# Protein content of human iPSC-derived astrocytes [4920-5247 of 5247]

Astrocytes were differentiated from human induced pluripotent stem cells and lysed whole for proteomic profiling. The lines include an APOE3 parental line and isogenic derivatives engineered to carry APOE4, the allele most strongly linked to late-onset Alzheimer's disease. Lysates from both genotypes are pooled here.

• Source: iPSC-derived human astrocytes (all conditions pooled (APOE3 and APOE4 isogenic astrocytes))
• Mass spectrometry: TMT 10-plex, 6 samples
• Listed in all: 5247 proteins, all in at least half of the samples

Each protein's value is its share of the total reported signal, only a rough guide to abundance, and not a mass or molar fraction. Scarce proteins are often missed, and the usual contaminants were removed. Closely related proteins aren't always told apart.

GNL3L (Guanine nucleotide-binding protein-like 3-like protein) [Q9NVN8]: 2.1 ppm; PSMG1 (Proteasome assembly chaperone 1) [O95456]: 2.1 ppm; ASCC1 (Activating signal cointegrator 1 complex subunit 1) [Q8N9N2]: 2.1 ppm; TRAFD1 (TRAF-type zinc finger domain-containing protein 1) [O14545]: 2.1 ppm; GRIA3 (Glutamate receptor 3) [P42263]: 2 ppm; BLOC1S3 (Biogenesis of lysosome-related organelles complex 1 subunit 3) [Q6QNY0]: 2 ppm; ZNF787 (Zinc finger protein 787) [Q6DD87]: 2 ppm; RBL2 (Retinoblastoma-like protein 2) [Q08999]: 2 ppm; PLSCR3 (Phospholipid scramblase 3) [Q9NRY6]: 2 ppm; FN3K (Fructosamine-3-kinase) [Q9H479]: 2 ppm; USP36 (Ubiquitin carboxyl-terminal hydrolase 36) [Q9P275]: 2 ppm; TBPL1 (TATA box-binding protein-like 1) [P62380]: 2 ppm; MYH3 (Myosin-3) [P11055]: 2 ppm; TMEM94 (Transmembrane protein 94) [Q12767]: 2 ppm; VAV2 (Guanine nucleotide exchange factor VAV2) [P52735]: 2 ppm; CXXC1 (CXXC-type zinc finger protein 1) [Q9P0U4]: 2 ppm; XPO6 (Exportin-6) [Q96QU8]: 2 ppm; ITIH5 (Inter-alpha-trypsin inhibitor heavy chain H5) [Q86UX2]: 2 ppm; ADAM15 (Disintegrin and metalloproteinase domain-containing protein 15) [Q13444]: 2 ppm.
FABP3 (Fatty acid-binding protein, heart) [P05413]: 2 ppm; C11orf68 (UPF0696 protein C11orf68) [Q9H3H3]: 2 ppm; BTAF1 (TATA-binding protein-associated factor 172) [O14981]: 2 ppm; NGLY1 (Peptide-N(4)-(N-acetyl-beta-glucosaminyl)asparagine amidase) [Q96IV0]: 2 ppm; ARRB2 (Beta-arrestin-2) [P32121]: 2 ppm; NBEA (Neurobeachin) [Q8NFP9]: 2 ppm; FIG4 (Polyphosphoinositide phosphatase) [Q92562]: 1.9 ppm; SORCS3 (VPS10 domain-containing receptor SorCS3) [Q9UPU3]: 1.9 ppm; BAIAP3 (BAI1-associated protein 3) [O94812]: 1.9 ppm; FIBIN (Fin bud initiation factor homolog) [Q8TAL6]: 1.9 ppm; SLC39A11 (Zinc transporter ZIP11) [Q8N1S5]: 1.9 ppm; NACC1 (Nucleus accumbens-associated protein 1) [Q96RE7]: 1.9 ppm; ZNF687 (Zinc finger protein 687) [Q8N1G0]: 1.9 ppm; GPKOW (G-patch domain and KOW motifs-containing protein) [Q92917]: 1.9 ppm; PLEKHA2 (Pleckstrin homology domain-containing family A member 2) [Q9HB19]: 1.9 ppm; SIRT5 (NAD-dependent protein deacylase sirtuin-5, mitochondrial) [Q9NXA8]: 1.9 ppm; FRMPD3 (FERM and PDZ domain-containing protein 3) [Q5JV73]: 1.9 ppm; MEGF8 (Multiple epidermal growth factor-like domains protein 8) [Q7Z7M0]: 1.9 ppm; SAMD9 (Sterile alpha motif domain-containing protein 9) [Q5K651]: 1.9 ppm.
B4GALT7 (Beta-1,4-galactosyltransferase 7) [Q9UBV7]: 1.9 ppm; RNF5 (E3 ubiquitin-protein ligase RNF5) [Q99942]: 1.9 ppm; PPM1F (Protein phosphatase 1F) [P49593]: 1.9 ppm; CHPF2 (Chondroitin sulfate glucuronyltransferase) [Q9P2E5]: 1.9 ppm; ITPK1 (Inositol-tetrakisphosphate 1-kinase) [Q13572]: 1.9 ppm; TTYH2 (Protein tweety homolog 2) [Q9BSA4]: 1.9 ppm; PRPF38B (Pre-mRNA-splicing factor 38B) [Q5VTL8]: 1.9 ppm; ROBO1 (Roundabout homolog 1) [Q9Y6N7]: 1.9 ppm; TRIT1 (tRNA dimethylallyltransferase) [Q9H3H1]: 1.9 ppm; POU2F1 (POU domain, class 2, transcription factor 1) [P14859]: 1.9 ppm; C2orf72 (Uncharacterized protein C2orf72) [A6NCS6]: 1.8 ppm; LRRN3 (Leucine-rich repeat neuronal protein 3) [Q9H3W5]: 1.8 ppm; HOOK2 (Protein Hook homolog 2) [Q96ED9]: 1.8 ppm; VPS13D (Intermembrane lipid transfer protein VPS13D) [Q5THJ4]: 1.8 ppm; PLEKHM2 (Pleckstrin homology domain-containing family M member 2) [Q8IWE5]: 1.8 ppm; TIMM10B (Mitochondrial import inner membrane translocase subunit Tim10 B) [Q9Y5J6]: 1.8 ppm; ILRUN (Protein ILRUN) [Q9H6K1]: 1.8 ppm; LMBR1 (Limb region 1 protein homolog) [Q8WVP7]: 1.8 ppm; HMBS (Porphobilinogen deaminase) [P08397]: 1.8 ppm.
MTHFD2 (Bifunctional methylenetetrahydrofolate dehydrogenase/cyclohydrolase, mitochondrial) [P13995]: 1.8 ppm; CSPG4 (Chondroitin sulfate proteoglycan 4) [Q6UVK1]: 1.8 ppm; CHM (Rab proteins geranylgeranyltransferase component A 1) [P24386]: 1.8 ppm; ICAM5 (Intercellular adhesion molecule 5) [Q9UMF0]: 1.8 ppm; CDKN2C (Cyclin-dependent kinase 4 inhibitor C) [P42773]: 1.8 ppm; NGEF (Ephexin-1) [Q8N5V2]: 1.8 ppm; QTRT1 (Queuine tRNA-ribosyltransferase catalytic subunit 1) [Q9BXR0]: 1.8 ppm; HELLS (Lymphoid-specific helicase) [Q9NRZ9]: 1.8 ppm; BIRC2 (Baculoviral IAP repeat-containing protein 2) [Q13490]: 1.8 ppm; SLC25A14 (Brain mitochondrial carrier protein 1) [O95258]: 1.8 ppm; DIPK2A (Divergent protein kinase domain 2A) [Q8NDZ4]: 1.7 ppm; GFPT1 (Glutamine--fructose-6-phosphate aminotransferase [isomerizing] 1) [Q06210]: 1.7 ppm; PXK (PX domain-containing protein kinase-like protein) [Q7Z7A4]: 1.7 ppm; ARID4A (AT-rich interactive domain-containing protein 4A) [P29374]: 1.7 ppm; CBFB (Core-binding factor subunit beta) [Q13951]: 1.7 ppm; PODN (Podocan) [Q7Z5L7]: 1.7 ppm; BID (BH3-interacting domain death agonist) [P55957]: 1.7 ppm; WDR26 (WD repeat-containing protein 26) [Q9H7D7]: 1.7 ppm; PAXIP1 (PAX-interacting protein 1) [Q6ZW49]: 1.7 ppm.
FAM50A (Protein FAM50A) [Q14320]: 1.7 ppm; PTPN9 (Tyrosine-protein phosphatase non-receptor type 9) [P43378]: 1.7 ppm; CLN6 (Ceroid-lipofuscinosis neuronal protein 6) [Q9NWW5]: 1.7 ppm; MIEN1 (Migration and invasion enhancer 1) [Q9BRT3]: 1.7 ppm; P2RX4 (P2X purinoceptor 4) [Q99571]: 1.7 ppm; UAP1L1 (UDP-N-acetylhexosamine pyrophosphorylase-like protein 1) [Q3KQV9]: 1.7 ppm; STX10 (Syntaxin-10) [O60499]: 1.7 ppm; ASPSCR1 (Tether containing UBX domain for GLUT4) [Q9BZE9]: 1.6 ppm; TNS1 (Tensin-1) [Q9HBL0]: 1.6 ppm; RIPOR1 (Rho family-interacting cell polarization regulator 1) [Q6ZS17]: 1.6 ppm; AGAP1 (Arf-GAP with GTPase, ANK repeat and PH domain-containing protein 1) [Q9UPQ3]: 1.6 ppm; TSPYL4 (Testis-specific Y-encoded-like protein 4) [Q9UJ04]: 1.6 ppm; UPP1 (Uridine phosphorylase 1) [Q16831]: 1.6 ppm; NOA1 (Nitric oxide-associated protein 1) [Q8NC60]: 1.6 ppm; SEC14L1 (SEC14-like protein 1) [Q92503]: 1.6 ppm; CCDC177 (Coiled-coil domain-containing protein 177) [Q9NQR7]: 1.6 ppm; NIN (Ninein) [Q8N4C6]: 1.6 ppm; HERC1 (Probable E3 ubiquitin-protein ligase HERC1) [Q15751]: 1.6 ppm; DNAJC16 (DnaJ homolog subfamily C member 16) [Q9Y2G8]: 1.6 ppm.
TAB2 (TGF-beta-activated kinase 1 and MAP3K7-binding protein 2) [Q9NYJ8]: 1.6 ppm; PHACTR4 (Phosphatase and actin regulator 4) [Q8IZ21]: 1.6 ppm; PAK1 (Serine/threonine-protein kinase PAK 1) [Q13153]: 1.6 ppm; RGL2 (Ral guanine nucleotide dissociation stimulator-like 2) [O15211]: 1.6 ppm; TACC2 (Transforming acidic coiled-coil-containing protein 2) [O95359]: 1.6 ppm; SEMA4B (Semaphorin-4B) [Q9NPR2]: 1.6 ppm; CEP89 (Centrosomal protein of 89 kDa) [Q96ST8]: 1.6 ppm; COG5 (Conserved oligomeric Golgi complex subunit 5) [Q9UP83]: 1.6 ppm; LRCH3 (DISP complex protein LRCH3) [Q96II8]: 1.6 ppm; PCDHGB4/PCDHGB5 (Protocadherin gamma-B4) [Q9UN71]: 1.6 ppm; SRGAP1 (SLIT-ROBO Rho GTPase-activating protein 1) [Q7Z6B7]: 1.6 ppm; GGA1 (ADP-ribosylation factor-binding protein GGA1) [Q9UJY5]: 1.6 ppm; ATRN (Attractin) [O75882]: 1.6 ppm; CWC27 (Spliceosome-associated protein CWC27 homolog) [Q6UX04]: 1.5 ppm; ARHGAP29 (Rho GTPase-activating protein 29) [Q52LW3]: 1.5 ppm; NVL (Nuclear valosin-containing protein-like) [O15381]: 1.5 ppm; SETDB1 (Histone-lysine N-methyltransferase SETDB1) [Q15047]: 1.5 ppm; CDCA2 (Cell division cycle-associated protein 2) [Q69YH5]: 1.5 ppm; GINM1 (Glycoprotein integral membrane protein 1) [Q9NU53]: 1.5 ppm.
ABCC9 (ATP-binding cassette sub-family C member 9) [O60706]: 1.5 ppm; VIPAS39 (Spermatogenesis-defective protein 39 homolog) [Q9H9C1]: 1.5 ppm; NSMCE3 (Non-structural maintenance of chromosomes element 3 homolog) [Q96MG7]: 1.5 ppm; RPS6KC1 (Ribosomal protein S6 kinase delta-1) [Q96S38]: 1.5 ppm; FNTB (Protein farnesyltransferase subunit beta) [P49356]: 1.5 ppm; LRP4 (Low-density lipoprotein receptor-related protein 4) [O75096]: 1.5 ppm; SLC35F1 (Solute carrier family 35 member F1) [Q5T1Q4]: 1.5 ppm; MTO1 (5-taurinomethyluridine-[tRNA] synthase subunit MTO1, mitochondrial) [Q9Y2Z2]: 1.5 ppm; SH3D19 (SH3 domain-containing protein 19) [Q5HYK7]: 1.4 ppm; ATG13 (Autophagy-related protein 13) [O75143]: 1.4 ppm; VAMP1 (Vesicle-associated membrane protein 1) [P23763]: 1.4 ppm; YTHDC2 (3'-5' RNA helicase YTHDC2) [Q9H6S0]: 1.4 ppm; HS6ST1 (Heparan-sulfate 6-O-sulfotransferase 1) [O60243]: 1.4 ppm; TANC2 (Protein TANC2) [Q9HCD6]: 1.4 ppm; CHST14 (Carbohydrate sulfotransferase 14) [Q8NCH0]: 1.4 ppm; DHX37 (Probable ATP-dependent RNA helicase DHX37) [Q8IY37]: 1.4 ppm; NTNG1 (Netrin-G1) [Q9Y2I2]: 1.4 ppm; PLEKHG1 (Pleckstrin homology domain-containing family G member 1) [Q9ULL1]: 1.4 ppm; TTI1 (TELO2-interacting protein 1 homolog) [O43156]: 1.4 ppm.
PLEKHG2 (Pleckstrin homology domain-containing family G member 2) [Q9H7P9]: 1.4 ppm; HMGN2 (Non-histone chromosomal protein HMG-17) [P05204]: 1.4 ppm; KDM5C/KDM5D (Lysine-specific demethylase 5C) [P41229]: 1.4 ppm; MANEAL (Glycoprotein endo-alpha-1,2-mannosidase-like protein) [Q5VSG8]: 1.3 ppm; ZC3H13 (Zinc finger CCCH domain-containing protein 13) [Q5T200]: 1.3 ppm; DTNBP1 (Dysbindin) [Q96EV8]: 1.3 ppm; DERPC (Decreased expression in renal and prostate cancer protein) [P0CG12]: 1.3 ppm; B4GALT5 (Beta-1,4-galactosyltransferase 5) [O43286]: 1.3 ppm; GTF2H1 (General transcription factor IIH subunit 1) [P32780]: 1.3 ppm; IFNAR1 (Interferon alpha/beta receptor 1) [P17181]: 1.3 ppm; SEMA5A (Semaphorin-5A) [Q13591]: 1.3 ppm; MSL1 (Male-specific lethal 1 homolog) [Q68DK7]: 1.3 ppm; UTP25 (U3 small nucleolar RNA-associated protein 25 homolog) [Q68CQ4]: 1.2 ppm; LYN (Tyrosine-protein kinase Lyn) [P07948]: 1.2 ppm; PPIP5K2/PPIP5K1 (Inositol hexakisphosphate and diphosphoinositol-pentakisphosphate kinase 2) [O43314]: 1.2 ppm; MTMR6 (Phosphatidylinositol-3,5-bisphosphate 3-phosphatase MTMR6) [Q9Y217]: 1.2 ppm; YJU2 (Splicing factor YJU2) [Q9BW85]: 1.2 ppm; PLA2G6 (85/88 kDa calcium-independent phospholipase A2) [O60733]: 1.2 ppm; MGAT4B (Alpha-1,3-mannosyl-glycoprotein 4-beta-N-acetylglucosaminyltransferase B) [Q9UQ53]: 1.2 ppm.
ZNF428 (Zinc finger protein 428) [Q96B54]: 1.2 ppm; TNFRSF12A (Tumor necrosis factor receptor superfamily member 12A) [Q9NP84]: 1.2 ppm; SMG8 (Nonsense-mediated mRNA decay factor SMG8) [Q8ND04]: 1.2 ppm; TADA1 (Transcriptional adapter 1) [Q96BN2]: 1.2 ppm; PPP3CB (Serine/threonine-protein phosphatase 2B catalytic subunit beta isoform) [P16298]: 1.2 ppm; IGF2 (Insulin-like growth factor 2) [P01344]: 1.2 ppm; PDZRN3 (E3 ubiquitin-protein ligase PDZRN3) [Q9UPQ7]: 1.2 ppm; INO80 (Chromatin-remodeling ATPase INO80) [Q9ULG1]: 1.2 ppm; THBS2 (Thrombospondin-2) [P35442]: 1.2 ppm; DCTD (Deoxycytidylate deaminase) [P32321]: 1.2 ppm; KITLG (Kit ligand) [P21583]: 1.2 ppm; SLU7 (Pre-mRNA-splicing factor SLU7) [O95391]: 1.2 ppm; FAM107B (Protein FAM107B) [Q9H098]: 1.2 ppm; PKP2 (Plakophilin-2) [Q99959]: 1.2 ppm; EIF1AD (Probable RNA-binding protein EIF1AD) [Q8N9N8]: 1.2 ppm; KTI12 (Protein KTI12 homolog) [Q96EK9]: 1.2 ppm; GCA (Grancalcin) [P28676]: 1.2 ppm; SMIM7 (Small integral membrane protein 7) [Q9BQ49]: 1.2 ppm; EDRF1 (Erythroid differentiation-related factor 1) [Q3B7T1]: 1.2 ppm.
SCAPER (S phase cyclin A-associated protein in the endoplasmic reticulum) [Q9BY12]: 1.2 ppm; NOP53 (Ribosome biogenesis protein NOP53) [Q9NZM5]: 1.2 ppm; FASTKD1 (FAST kinase domain-containing protein 1, mitochondrial) [Q53R41]: 1.2 ppm; KIAA1958 (Uncharacterized protein KIAA1958) [Q8N8K9]: 1.2 ppm; EPG5 (Ectopic P granules protein 5 homolog) [Q9HCE0]: 1.2 ppm; KIF20B (Kinesin-like protein KIF20B) [Q96Q89]: 1.2 ppm; SERPINF1 (Pigment epithelium-derived factor) [P36955]: 1.2 ppm; GSTCD (Glutathione S-transferase C-terminal domain-containing protein) [Q8NEC7]: 1.1 ppm; SNX19 (Sorting nexin-19) [Q92543]: 1.1 ppm; EGLN1 (Egl nine homolog 1) [Q9GZT9]: 1.1 ppm; GASK1B (Golgi-associated kinase 1B) [Q6UWH4]: 1.1 ppm; CZIB (CXXC motif containing zinc binding protein) [Q9NWV4]: 1.1 ppm; PALM3 (Paralemmin-3) [A6NDB9]: 1.1 ppm; WDR24 (GATOR2 complex protein WDR24) [Q96S15]: 1.1 ppm; CDC23 (Cell division cycle protein 23 homolog) [Q9UJX2]: 1.1 ppm; NFE2L1 (Endoplasmic reticulum membrane sensor NFE2L1) [Q14494]: 1.1 ppm; SZT2 (KICSTOR complex protein SZT2) [Q5T011]: 1.1 ppm; SDAD1 (Protein SDA1 homolog) [Q9NVU7]: 1.1 ppm; EFCAB7 (EF-hand calcium-binding domain-containing protein 7) [A8K855]: 1.1 ppm.
ANKH (Mineralization regulator ANKH) [Q9HCJ1]: 1.1 ppm; SGO2 (Shugoshin 2) [Q562F6]: 1 ppm; PARG (Poly(ADP-ribose) glycohydrolase) [Q86W56]: 1 ppm; FAM210B (Protein FAM210B, mitochondrial) [Q96KR6]: 1 ppm; TAF7 (Transcription initiation factor TFIID subunit 7) [Q15545]: 1 ppm; KBTBD11 (Kelch repeat and BTB domain-containing protein 11) [O94819]: 1 ppm; ANKRD52 (Serine/threonine-protein phosphatase 6 regulatory ankyrin repeat subunit C) [Q8NB46]: 1 ppm; BMP7 (Bone morphogenetic protein 7) [P18075]: 1 ppm; SPG21 (Maspardin) [Q9NZD8]: 1 ppm; KIF13A (Kinesin-like protein KIF13A) [Q9H1H9]: 1 ppm; THOC6 (THO complex subunit 6) [Q86W42]: 1 ppm; TMEM143 (Transmembrane protein 143) [Q96AN5]: 0.99 ppm; DIAPH3 (Protein diaphanous homolog 3) [Q9NSV4]: 0.98 ppm; EMSY (BRCA2-interacting transcriptional repressor EMSY) [Q7Z589]: 0.98 ppm; BAG4 (BAG family molecular chaperone regulator 4) [O95429]: 0.97 ppm; ATG101 (Autophagy-related protein 101) [Q9BSB4]: 0.95 ppm; GCLC (Glutamate--cysteine ligase catalytic subunit) [P48506]: 0.95 ppm; MRI1 (Methylthioribose-1-phosphate isomerase) [Q9BV20]: 0.93 ppm; LIMD1 (LIM domain-containing protein 1) [Q9UGP4]: 0.92 ppm.
CDC16 (Cell division cycle protein 16 homolog) [Q13042]: 0.92 ppm; ZC3H6 (Zinc finger CCCH domain-containing protein 6) [P61129]: 0.9 ppm; TDRD3 (Tudor domain-containing protein 3) [Q9H7E2]: 0.9 ppm; ADCY6 (Adenylate cyclase type 6) [O43306]: 0.9 ppm; UBAP1 (Ubiquitin-associated protein 1) [Q9NZ09]: 0.89 ppm; NUDT3 (Diphosphoinositol polyphosphate phosphohydrolase 1) [O95989]: 0.89 ppm; CPPED1 (Serine/threonine-protein phosphatase CPPED1) [Q9BRF8]: 0.89 ppm; SHKBP1 (SH3KBP1-binding protein 1) [Q8TBC3]: 0.87 ppm; SIPA1L2 (Signal-induced proliferation-associated 1-like protein 2) [Q9P2F8]: 0.87 ppm; ADAM22 (Disintegrin and metalloproteinase domain-containing protein 22) [Q9P0K1]: 0.87 ppm; HAUS5 (HAUS augmin-like complex subunit 5) [O94927]: 0.86 ppm; HNMT (Histamine N-methyltransferase) [P50135]: 0.85 ppm; GAL3ST4 (Galactose-3-O-sulfotransferase 4) [Q96RP7]: 0.85 ppm; NADSYN1 (Glutamine-dependent NAD(+) synthetase) [Q6IA69]: 0.85 ppm; SALL2 (Sal-like protein 2) [Q9Y467]: 0.82 ppm; GALNT11 (Polypeptide N-acetylgalactosaminyltransferase 11) [Q8NCW6]: 0.82 ppm; MBD4 (Methyl-CpG-binding domain protein 4) [O95243]: 0.81 ppm; COL22A1 (Collagen alpha-1(XXII) chain) [Q8NFW1]: 0.81 ppm; MICALL2 (MICAL-like protein 2) [Q8IY33]: 0.8 ppm.
SMOC1 (SPARC-related modular calcium-binding protein 1) [Q9H4F8]: 0.8 ppm; LPL (Lipoprotein lipase) [P06858]: 0.77 ppm; RABIF (Guanine nucleotide exchange factor MSS4) [P47224]: 0.76 ppm; LARGE1 (Xylosyl- and glucuronyltransferase LARGE1) [O95461]: 0.75 ppm; SDC1 (Syndecan-1) [P18827]: 0.75 ppm; INPP5F (Phosphatidylinositide phosphatase SAC2) [Q9Y2H2]: 0.74 ppm; MTCL1 (Microtubule cross-linking factor 1) [Q9Y4B5]: 0.74 ppm; R3HCC1 (R3H and coiled-coil domain-containing protein 1) [Q9Y3T6]: 0.74 ppm; ABRAXAS2 (BRISC complex subunit Abraxas 2) [Q15018]: 0.74 ppm; SMG9 (Nonsense-mediated mRNA decay factor SMG9) [Q9H0W8]: 0.71 ppm; PPM1B (Protein phosphatase 1B) [O75688]: 0.71 ppm; TBC1D1 (TBC1 domain family member 1) [Q86TI0]: 0.71 ppm; TAF4 (Transcription initiation factor TFIID subunit 4) [O00268]: 0.7 ppm; ARHGEF11 (Rho guanine nucleotide exchange factor 11) [O15085]: 0.69 ppm; EIF2D (Eukaryotic translation initiation factor 2D) [P41214]: 0.68 ppm; GLCE (D-glucuronyl C5-epimerase) [O94923]: 0.68 ppm; CHD1 (Chromodomain-helicase-DNA-binding protein 1) [O14646]: 0.68 ppm; TOR2A (Torsin-2A) [Q5JU69]: 0.67 ppm; MYO9A (Unconventional myosin-IXa) [B2RTY4]: 0.67 ppm.
TMEM50B (Transmembrane protein 50B) [P56557]: 0.65 ppm; BTD (Biotinidase) [P43251]: 0.63 ppm; CLMN (Calmin) [Q96JQ2]: 0.63 ppm; EAF1 (ELL-associated factor 1) [Q96JC9]: 0.62 ppm; AS3MT (Arsenite methyltransferase) [Q9HBK9]: 0.62 ppm; FAM118B (Protein FAM118B) [Q9BPY3]: 0.61 ppm; CDK5RAP2 (CDK5 regulatory subunit-associated protein 2) [Q96SN8]: 0.6 ppm; USP32 (Ubiquitin carboxyl-terminal hydrolase 32) [Q8NFA0]: 0.6 ppm; LMBRD2 (G-protein coupled receptor-associated protein LMBRD2) [Q68DH5]: 0.6 ppm; EXT1 (Exostosin-1) [Q16394]: 0.57 ppm; B3GALNT1 (UDP-GalNAc:beta-1,3-N-acetylgalactosaminyltransferase 1) [O75752]: 0.55 ppm; FPGT (Fucose-1-phosphate guanylyltransferase) [O14772]: 0.55 ppm; UBXN7 (UBX domain-containing protein 7) [O94888]: 0.54 ppm; NID2 (Nidogen-2) [Q14112]: 0.53 ppm; CCNB1 (G2/mitotic-specific cyclin-B1) [P14635]: 0.52 ppm; DDX60 (Probable ATP-dependent RNA helicase DDX60) [Q8IY21]: 0.52 ppm; MAPK10/MAPK8/MAPK9 (Mitogen-activated protein kinase 10) [P53779]: 0.52 ppm; SERPINB8 (Serpin B8) [P50452]: 0.52 ppm; TRMT2B (tRNA (uracil-5-)-methyltransferase homolog B) [Q96GJ1]: 0.52 ppm.
MSLN (Mesothelin) [Q13421]: 0.5 ppm; KMT2C (Histone-lysine N-methyltransferase 2C) [Q8NEZ4]: 0.49 ppm; ANGPT1 (Angiopoietin-1) [Q15389]: 0.48 ppm; RNF126 (E3 ubiquitin-protein ligase RNF126) [Q9BV68]: 0.46 ppm; MAP6 (Microtubule-associated protein 6) [Q96JE9]: 0.45 ppm; ACAP3 (Arf-GAP with coiled-coil, ANK repeat and PH domain-containing protein 3) [Q96P50]: 0.45 ppm; ZFYVE9 (Zinc finger FYVE domain-containing protein 9) [O95405]: 0.44 ppm; CEP120 (Centrosomal protein of 120 kDa) [Q8N960]: 0.44 ppm; PHF1 (PHD finger protein 1) [O43189]: 0.43 ppm; CX3CL1 (Fractalkine) [P78423]: 0.42 ppm; MASP1 (Mannan-binding lectin serine protease 1) [P48740]: 0.41 ppm; CDCA8 (Borealin) [Q53HL2]: 0.39 ppm; TMEM168 (Transmembrane protein 168) [Q9H0V1]: 0.38 ppm; SCG2 (Secretogranin-2) [P13521]: 0.38 ppm; CDC26 (Anaphase-promoting complex subunit CDC26) [Q8NHZ8]: 0.38 ppm; EDEM2 (ER degradation-enhancing alpha-mannosidase-like protein 2) [Q9BV94]: 0.38 ppm; SLIT2 (Slit homolog 2 protein) [O94813]: 0.37 ppm; FJX1 (Four-jointed box protein 1) [Q86VR8]: 0.37 ppm; LCA5 (Lebercilin) [Q86VQ0]: 0.37 ppm.
FCHSD2 (F-BAR and double SH3 domains protein 2) [O94868]: 0.37 ppm; TGFBI (Transforming growth factor-beta-induced protein ig-h3) [Q15582]: 0.36 ppm; PLCE1 (1-phosphatidylinositol 4,5-bisphosphate phosphodiesterase epsilon-1) [Q9P212]: 0.35 ppm; MAMDC2 (MAM domain-containing protein 2) [Q7Z304]: 0.35 ppm; TRIM3 (Tripartite motif-containing protein 3) [O75382]: 0.34 ppm; GON7 (EKC/KEOPS complex subunit GON7) [Q9BXV9]: 0.34 ppm; EPHA4 (Ephrin type-A receptor 4) [P54764]: 0.33 ppm; RANBP10 (Ran-binding protein 10) [Q6VN20]: 0.32 ppm; VGF (Neurosecretory protein VGF) [O15240]: 0.31 ppm; OLFML3 (Olfactomedin-like protein 3) [Q9NRN5]: 0.3 ppm; LOXL3 (Lysyl oxidase homolog 3) [P58215]: 0.29 ppm; APIP (Methylthioribulose-1-phosphate dehydratase) [Q96GX9]: 0.27 ppm; SKI (Ski oncogene) [P12755]: 0.27 ppm; TPX2 (Targeting protein for Xklp2) [Q9ULW0]: 0.26 ppm; EFEMP1 (EGF-containing fibulin-like extracellular matrix protein 1) [Q12805]: 0.25 ppm; RNASEL (2-5A-dependent ribonuclease) [Q05823]: 0.25 ppm; SULT1C4 (Sulfotransferase 1C4) [O75897]: 0.24 ppm; LRP11 (Low-density lipoprotein receptor-related protein 11) [Q86VZ4]: 0.24 ppm; MANBAL (Protein MANBAL) [Q9NQG1]: 0.23 ppm.
TEK/TIE1 (Angiopoietin-1 receptor) [Q02763]: 0.23 ppm; LOXL2 (Lysyl oxidase homolog 2) [Q9Y4K0]: 0.22 ppm; RPP25L (Ribonuclease P protein subunit p25-like protein) [Q8N5L8]: 0.21 ppm; HECTD3 (E3 ubiquitin-protein ligase HECTD3) [Q5T447]: 0.21 ppm; WWP1 (NEDD4-like E3 ubiquitin-protein ligase WWP1) [Q9H0M0]: 0.21 ppm; TCEA2 (Transcription elongation factor A protein 2) [Q15560]: 0.21 ppm; PM20D2 (Xaa-Arg dipeptidase) [Q8IYS1]: 0.2 ppm; APBA2/APBA1 (Amyloid-beta A4 precursor protein-binding family A member 2) [Q99767]: 0.2 ppm; NSMAF (Protein FAN) [Q92636]: 0.19 ppm; ANKRD36/ANKRD36C (Ankyrin repeat domain-containing protein 36A) [A6QL64]: 0.19 ppm; NPTX2 (Neuronal pentraxin-2) [P47972]: 0.19 ppm; SULF1 (Extracellular sulfatase Sulf-1) [Q8IWU6]: 0.18 ppm; NKTR (NK-tumor recognition protein) [P30414]: 0.18 ppm; MBTPS1 (Membrane-bound transcription factor site-1 protease) [Q14703]: 0.18 ppm; PSMF1 (Proteasome inhibitor PI31 subunit) [Q92530]: 0.17 ppm; CEP97 (Centrosomal protein of 97 kDa) [Q8IW35]: 0.15 ppm; TSR2 (Pre-rRNA-processing protein TSR2 homolog) [Q969E8]: 0.12 ppm; AMZ2 (Archaemetzincin-2) [Q86W34]: 0.12 ppm; TNFAIP2 (Tumor necrosis factor alpha-induced protein 2) [Q03169]: 0.11 ppm.
TMCO4 (Transmembrane and coiled-coil domain-containing protein 4) [Q5TGY1]: 0.11 ppm; ATXN7 (Ataxin-7) [O15265]: 0.094 ppm; CRISPLD1 (Cysteine-rich secretory protein LCCL domain-containing 1) [Q9H336]: 0.085 ppm; ZBTB14 (Zinc finger and BTB domain-containing protein 14) [O43829]: 0.05 ppm; NELL2 (Protein kinase C-binding protein NELL2) [Q99435]: 0.041 ppm.